# Rattus norvegicus Slc16a12, Monocarboxylate transporter 12

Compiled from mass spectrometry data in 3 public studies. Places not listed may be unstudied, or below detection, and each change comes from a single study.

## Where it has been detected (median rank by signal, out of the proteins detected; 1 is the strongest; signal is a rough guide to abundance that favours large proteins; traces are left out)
- kidney tubules; rank 2100 of 5900 (1 study)
- glomerulus; rank 3100 of 6200 (1 study)
- kidney; rank 4400 of 7600 (2 studies, 4200 to 4700)